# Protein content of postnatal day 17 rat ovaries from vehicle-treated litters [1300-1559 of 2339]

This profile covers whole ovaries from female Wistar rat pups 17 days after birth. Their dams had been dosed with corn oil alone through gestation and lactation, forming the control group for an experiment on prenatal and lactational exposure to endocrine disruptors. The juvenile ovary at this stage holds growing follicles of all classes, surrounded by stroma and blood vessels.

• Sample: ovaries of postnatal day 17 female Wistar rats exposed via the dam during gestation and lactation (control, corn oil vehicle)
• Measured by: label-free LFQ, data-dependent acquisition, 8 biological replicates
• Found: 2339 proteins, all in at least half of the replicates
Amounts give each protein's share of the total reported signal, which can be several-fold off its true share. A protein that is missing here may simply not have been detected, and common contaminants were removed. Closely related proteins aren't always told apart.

Serpina3k (Serine protease inhibitor A3K): 57 ppm, seen in 7 of 8; Lman2 (Lman2 protein): 57 ppm; Slc25a24 (Mitochondrial adenyl nucleotide antiporter SLC25A24): 57 ppm; Bckdhb (2-oxoisovalerate dehydrogenase subunit beta, mitochondrial): 57 ppm; Gm2a (GM2 ganglioside activator): 57 ppm; Eif4e2: 57 ppm; Lamb2 (Laminin subunit beta-2): 57 ppm; Mccc2 (Methylcrotonoyl-CoA carboxylase beta chain, mitochondrial): 57 ppm; Hgs (Hepatocyte growth factor-regulated tyrosine kinase substrate): 57 ppm; Nup37 (Nucleoporin Nup37): 57 ppm, seen in 7 of 8; Osgep (tRNA N6-adenosine threonylcarbamoyltransferase): 57 ppm; Ubxn1 (UBX domain-containing protein 1): 57 ppm, seen in 7 of 8; Cndp2 (Cytosolic non-specific dipeptidase): 57 ppm; Aqr: 56 ppm; Rnpep (Aminopeptidase B): 56 ppm; G6pc: 56 ppm; Srp54 (Signal recognition particle subunit SRP54): 56 ppm; Cops3 (COP9 signalosome complex subunit 3): 56 ppm; P3h3 (procollagen-proline 3-dioxygenase): 56 ppm.
Dap3 (Small ribosomal subunit protein mS29): 56 ppm; S100b (Protein S100-B): 56 ppm; Uhrf1 (E3 ubiquitin-protein ligase UHRF1): 56 ppm; Tnc: 56 ppm; Nup133 (Nuclear pore complex protein Nup133): 55 ppm; Maged2 (Melanoma-associated antigen D1): 55 ppm; Emilin1 (Elastin microfibril interfacer 1): 55 ppm; Comtd1 (Catechol-O-methyltransferase domain containing 1): 55 ppm; Plod1 (Procollagen-lysine,2-oxoglutarate 5-dioxygenase 1): 55 ppm; Hexa (Beta-hexosaminidase subunit alpha): 55 ppm; Ssbp1 (Single-stranded DNA-binding protein, mitochondrial): 55 ppm; Crip2 (Cysteine-rich protein 2): 55 ppm; Cygb (Cytoglobin): 55 ppm; Tspo (Translocator protein): 55 ppm; Mtap (S-methyl-5-thioadenosine phosphorylase): 54 ppm; Lama2 (Laminin subunit alpha 2): 54 ppm; LOC501282: 54 ppm; Cox5b (Cytochrome c oxidase subunit 5B, mitochondrial): 54 ppm; Pccb (Propionyl-CoA carboxylase beta chain, mitochondrial): 54 ppm.
Krt19 (Keratin, type I cytoskeletal 19): 54 ppm; Fhl1 (Four and a half LIM domains protein 1): 54 ppm; Apeh (Acylamino-acid-releasing enzyme): 54 ppm; Dnajc11: 54 ppm; Lmcd1 (LIM and cysteine-rich domains protein 1): 53 ppm; Hibch (3-hydroxyisobutyryl-CoA hydrolase, mitochondrial): 53 ppm; Vom2r57 (G-protein coupled receptors family 3 profile domain-containing protein): 53 ppm; Cdc5l (Cell division cycle 5-like protein): 53 ppm; Nup155 (Nuclear pore complex protein Nup155): 53 ppm; Fbn2 (Fibrillin-2): 52 ppm; Foxo1 (Forkhead box protein O1): 52 ppm; Ptov1 (Prostate tumor-overexpressed gene 1 protein homolog): 51 ppm; Blvra (Biliverdin reductase A): 51 ppm; Psmg1 (Proteasome assembly chaperone 1): 51 ppm; Arg2 (Arginase-2, mitochondrial): 51 ppm; Ppp1r14b (Protein phosphatase 1 regulatory subunit 14B): 51 ppm; Tsnax (Translin-associated protein X): 51 ppm; Csde1 (Cold shock domain-containing protein E1): 51 ppm; Purb (Transcriptional regulator protein Pur-beta): 51 ppm.
Pcmt1 (Protein-L-isoaspartate(D-aspartate) O-methyltransferase): 51 ppm; Pdcd6 (Programmed cell death protein 6): 51 ppm; Wasf2: 51 ppm; Glod4 (Glyoxalase domain-containing protein 4): 51 ppm; Cdc37 (Hsp90 co-chaperone Cdc37): 50 ppm; Aldh1l1 (Cytosolic 10-formyltetrahydrofolate dehydrogenase): 50 ppm; Timm50 (Mitochondrial import inner membrane translocase subunit TIM50): 50 ppm; Prpsap2 (Phosphoribosyl pyrophosphate synthase-associated protein 2): 50 ppm; Eci3 (Enoyl-CoA delta isomerase 2): 50 ppm; Pon2 (Serum paraoxonase/arylesterase 2): 50 ppm; Rpa3 (Replication protein A3): 50 ppm; Papss1 (3'-phosphoadenosine 5'-phosphosulfate synthase 1): 50 ppm; Nup205 (Nucleoporin 205): 50 ppm; Nol6 (Nucleolar protein 6): 50 ppm; Cab39 (Calcium binding protein 39): 50 ppm; Klc1 (Kinesin light chain 1): 50 ppm; Hmgb3 (High mobility group protein B3): 50 ppm; Nop58 (Nucleolar protein 58): 49 ppm; Eif2s2: 49 ppm.
Bckdha (2-oxoisovalerate dehydrogenase subunit alpha, mitochondrial): 49 ppm; Fkbp5: 49 ppm; Ndufa12 (NADH dehydrogenase [ubiquinone] 1 alpha subcomplex subunit 12): 49 ppm; Slc27a3 (long-chain-fatty-acid--CoA ligase): 49 ppm; Naa15 (N(alpha)-acetyltransferase 15, NatA auxiliary subunit): 49 ppm; Itga6 (Integrin subunit alpha 6): 49 ppm; Hdac6 (Protein deacetylase HDAC6): 49 ppm; Nhp2: 49 ppm; Tp53rkb (non-specific serine/threonine protein kinase): 48 ppm; Pgm5 (Phosphoglucomutase-like protein 5): 48 ppm; Nudt2 (Bis(5'-nucleosyl)-tetraphosphatase [asymmetrical]): 48 ppm; Csnk1a1 (Casein kinase I isoform alpha): 48 ppm; Fen1 (Flap endonuclease 1): 48 ppm; Snx6 (Sorting nexin): 48 ppm; Etfdh (Electron transfer flavoprotein-ubiquinone oxidoreductase, mitochondrial): 48 ppm; Mcpt1 (Mast cell protease 1): 48 ppm; Acsl1 (Long-chain-fatty-acid--CoA ligase 1): 48 ppm, seen in 6 of 8; Gbp2 (Guanylate-binding protein 2): 48 ppm; Memo1 (Protein MEMO1): 48 ppm.
Ap2a1 (AP-2 complex subunit alpha): 48 ppm; Nampt (Nicotinamide phosphoribosyltransferase): 47 ppm; Cfh: 47 ppm; Gbe1: 47 ppm; Apoo (MICOS complex subunit): 47 ppm, seen in 7 of 8; Ckap5 (Cytoskeleton-associated protein 5): 47 ppm; Enpp1 (Ectonucleotide pyrophosphatase/phosphodiesterase family member 1): 47 ppm; Fbxo6 (F-box only protein 6): 47 ppm, seen in 7 of 8; Snx12 (Sorting nexin 12): 47 ppm; Apcs (Serum amyloid P-component): 47 ppm; Ppp2r5d (Serine/threonine-protein phosphatase 2A 56 kDa regulatory subunit): 47 ppm; Sugt1 (Protein SGT1 homolog): 47 ppm; Ndufa5 (NADH dehydrogenase [ubiquinone] 1 alpha subcomplex subunit 5): 47 ppm; Aldh4a1 (Delta-1-pyrroline-5-carboxylate dehydrogenase, mitochondrial): 47 ppm; Dnajc9 (DnaJ homolog subfamily C member 9): 47 ppm; Myg1 (MYG1 exonuclease): 47 ppm; Cdv3 (Protein CDV3 homolog): 47 ppm; Comt (Catechol O-methyltransferase): 47 ppm; Cdk4 (Cyclin-dependent kinase 4): 46 ppm.
Thbs1: 46 ppm; Gphn (Gephyrin): 46 ppm; Tmed7 (Transmembrane emp24 domain-containing protein 7): 46 ppm; Nudt5 (ADP-sugar pyrophosphatase): 46 ppm; Eif4g2: 46 ppm; Wdr5 (WD repeat-containing protein 5): 46 ppm; Ciapin1 (Anamorsin): 46 ppm; Gpc4 (Glypican 4): 46 ppm; Samm50 (Sorting and assembly machinery component 50 homolog): 46 ppm; Elp3 (Elongator complex protein 3): 46 ppm; Stmn1 (Stathmin): 46 ppm, seen in 7 of 8; Adprs (ADP-ribosylhydrolase ARH3): 46 ppm; Rpe (ribulose-phosphate 3-epimerase): 46 ppm; Sord (Sorbitol dehydrogenase): 45 ppm; Mcts1 (Malignant T-cell-amplified sequence 1): 45 ppm; Cyb5b (Cytochrome b5 type B): 45 ppm; Tfg (RCG52996, isoform CRA_a): 45 ppm; Pqbp1 (Polyglutamine-binding protein 1): 45 ppm, seen in 7 of 8; Phpt1: 45 ppm.
Ncstn (Nicastrin): 45 ppm; Galk2 (N-acetylgalactosamine kinase): 45 ppm; Rbm15 (RNA-binding protein 15): 45 ppm; Nfyc (Nuclear transcription factor Y subunit gamma): 45 ppm; Capn1 (Calpain-1 catalytic subunit): 45 ppm; Igfbp7 (Insulin-like growth factor binding protein 7): 45 ppm; Msn (Moesin): 45 ppm, seen in 5 of 8; Coro7 (Coronin-7): 45 ppm; Atxn2l (Atxn2l protein): 44 ppm; Cyfip1 (Cytoplasmic FMR1-interacting protein): 44 ppm; Cul3 (Cullin-3): 44 ppm; Ubxn4 (UBX domain-containing protein 4): 44 ppm; Csrp2 (Cysteine and glycine-rich protein 2): 44 ppm; Plcg1 (1-phosphatidylinositol 4,5-bisphosphate phosphodiesterase gamma-1): 44 ppm, seen in 6 of 8; Nudcd1 (NudC domain-containing protein 1): 44 ppm; Gns (N-acetylglucosamine-6-sulfatase): 44 ppm, seen in 7 of 8; Spart (Spartin): 44 ppm; Cpox (Oxygen-dependent coproporphyrinogen-III oxidase, mitochondrial): 44 ppm; Hmgcl (Hydroxymethylglutaryl-CoA lyase, mitochondrial): 44 ppm.
Pfdn5 (Prefoldin subunit 5): 44 ppm; Snx1 (Sorting nexin-1): 44 ppm; Esyt1 (Extended synaptotagmin-1): 44 ppm; Bub3 (BUB3 mitotic checkpoint protein): 43 ppm; Pfdn6 (Prefoldin subunit 6): 43 ppm; Rbpms (RNA-binding protein with multiple splicing): 43 ppm; Ndufv2 (NADH dehydrogenase [ubiquinone] flavoprotein 2, mitochondrial): 43 ppm; Mfge8 (Lactadherin): 43 ppm; Trappc8 (Trafficking protein particle complex subunit 8): 43 ppm; Gnai2 (Guanine nucleotide-binding protein G(i) subunit alpha-2): 43 ppm; Pyroxd2 (Pyridine nucleotide-disulfide oxidoreductase domain-containing protein 2): 43 ppm; Rad21: 43 ppm; Psmd4: 42 ppm; Serpina3l (Serine protease inhibitor A3L): 42 ppm; Snx3 (Sorting nexin-3): 42 ppm; Naxd (ATP-dependent (S)-NAD(P)H-hydrate dehydratase): 42 ppm; Aga (N(4)-(Beta-N-acetylglucosaminyl)-L-asparaginase): 42 ppm; Tiprl (TIP41-like protein): 42 ppm; Cdc16 (CDC16 cell division cycle 16 homolog (S. cerevisiae)): 42 ppm.
Sec24a (SEC24 homolog A, COPII coat complex component): 42 ppm; Kpna2 (Importin subunit alpha): 42 ppm; Fubp3 (Far upstream element binding protein 3): 42 ppm; Cluh (Clustered mitochondria protein homolog): 41 ppm; Marcks (Myristoylated alanine-rich C-kinase substrate): 41 ppm; Pabpc4 (Polyadenylate-binding protein): 41 ppm; Twf1 (Twinfilin-1): 41 ppm; Ada (Adenosine deaminase): 41 ppm; Mapk14 (Mitogen-activated protein kinase 14): 41 ppm; Gbe1 (1,4-alpha-glucan branching enzyme): 41 ppm; Ctsh (Pro-cathepsin H): 41 ppm; Ufm1 (Ubiquitin-fold modifier 1): 41 ppm; Sumo2/Sumo3 (Small ubiquitin-related modifier 2): 41 ppm; Crkl (Crk-like protein): 41 ppm; Farp1 (FERM, ARHGEF and pleckstrin domain-containing protein 1): 41 ppm; Zbed3 (Zinc finger, BED-type containing 3): 41 ppm; Srsf10 (Serine/arginine-rich splicing factor 10): 41 ppm; Smarcd2 (SWI/SNF-related matrix-associated actin-dependent regulator of chromatin subfamily D member 2): 41 ppm; Colgalt1: 41 ppm.
Ndufv3 (NADH:ubiquinone oxidoreductase subunit V3): 41 ppm; Trmt112 (Multifunctional methyltransferase subunit TRM112-like protein): 41 ppm; Poglut1 (Protein O-glucosyltransferase 1): 40 ppm; Ube2m: 40 ppm; Akt1 (RAC-alpha serine/threonine-protein kinase): 40 ppm; Pigs (GPI-anchor transamidase component PIGS): 40 ppm, seen in 7 of 8; Eif1a (Eukaryotic translation initiation factor 1A): 40 ppm; Lasp1 (LIM and SH3 domain protein 1): 40 ppm; Gpd2 (Glycerol-3-phosphate dehydrogenase, mitochondrial): 40 ppm; Ephx2 (Bifunctional epoxide hydrolase 2): 40 ppm; Sult1a1 (Sulfotransferase 1A1): 40 ppm, seen in 7 of 8; Uso1 (General vesicular transport factor p115): 40 ppm; Pon3 (Serum paraoxonase/lactonase 3): 40 ppm; Map1b (Microtubule-associated protein 1B): 40 ppm; Bud31 (Protein BUD31 homolog): 39 ppm; Rcn2 (Reticulocalbin-2): 39 ppm; Tpm2 (Tropomyosin beta chain): 39 ppm; Sub1 (Activated RNA polymerase II transcriptional coactivator p15): 39 ppm; Eif2b3 (Translation initiation factor eIF2B subunit gamma): 39 ppm.
Siae (Sialate O-acetylesterase): 39 ppm; Cnot2 (CCR4-NOT transcription complex subunit 2): 39 ppm; Adrm1 (Proteasomal ubiquitin receptor ADRM1): 39 ppm; Ppic (Peptidyl-prolyl cis-trans isomerase): 39 ppm; Pds5b (Sister chromatid cohesion protein PDS5 homolog B): 39 ppm; Rmdn2 (Regulator of microtubule dynamics protein 2): 39 ppm; Clta (Clathrin light chain A): 39 ppm; Ufl1 (E3 UFM1-protein ligase 1): 39 ppm; Pin4 (Peptidyl-prolyl cis-trans isomerase): 39 ppm; Drg2: 39 ppm; Eif2b2 (Translation initiation factor eIF2B subunit beta): 39 ppm; Nckap1 (Nck-associated protein 1): 39 ppm; Cnpy4 (Canopy 4 homolog (Zebrafish)): 38 ppm; Rps6ka3 (Ribosomal protein S6 kinase): 38 ppm; Gatad2b (GATA zinc finger domain containing 2B): 38 ppm; Snrnp40 (U5 small nuclear ribonucleoprotein 40 kDa protein): 38 ppm; Lhpp (Phospholysine phosphohistidine inorganic pyrophosphate phosphatase): 38 ppm; Efl1 (Elongation factor-like GTPase 1): 38 ppm; Uap1 (UDP-N-acetylglucosamine pyrophosphorylase 1): 38 ppm.
Grhpr (Glyoxylate reductase/hydroxypyruvate reductase): 38 ppm; Bzw2 (eIF5-mimic protein 1): 37 ppm; Nfix (Nuclear factor 1): 37 ppm; Larp1 (La ribonucleoprotein 1, translational regulator): 37 ppm; Cfap20 (Cilia- and flagella-associated protein 20): 37 ppm; Grpel1 (GrpE protein homolog 1, mitochondrial): 37 ppm; Cmas (N-acylneuraminate cytidylyltransferase): 37 ppm; Gca (Grancalcin): 37 ppm; Kank2 (KN motif and ankyrin repeat domain-containing protein 2): 37 ppm; Tpm3 (Tropomyosin alpha-3 chain): 37 ppm; Dbnl (Drebrin-like protein): 37 ppm; Ndrg3 (Protein NDRG3): 37 ppm; Lamp1 (Lysosome-associated membrane glycoprotein 1): 37 ppm; Hyi (Hydroxypyruvate isomerase): 37 ppm; Akr1e2 (1,5-anhydro-D-fructose reductase): 37 ppm, seen in 6 of 8; Gpd1l (Glycerol-3-phosphate dehydrogenase): 37 ppm; Sfr1 (Swi5-dependent recombination DNA repair protein 1 homolog): 36 ppm; Napa (Alpha-soluble NSF attachment protein): 36 ppm; Wdr82 (WD repeat-containing protein 82): 36 ppm.
Naa50 (N-alpha-acetyltransferase 50): 36 ppm; A2m (Alpha-2-macroglobulin): 36 ppm; Tbca (Tubulin-specific chaperone A): 36 ppm; Ppm1g (Protein phosphatase 1G): 36 ppm; Dus3l (tRNA-dihydrouridine(47) synthase [NAD(P)(+)]-like): 36 ppm; Aip (AH receptor-interacting protein): 36 ppm; Thoc6 (THO complex subunit 6 homolog): 36 ppm; Pfdn2 (Prefoldin subunit 2): 36 ppm; Cenpv (Centromere protein V): 36 ppm; Col15a1 (Collagen alpha-1(XV) chain): 36 ppm; Ptrh2: 36 ppm; Casp6 (Caspase-6): 35 ppm, seen in 7 of 8; Pycr3 (Pyrroline-5-carboxylate reductase 3): 35 ppm.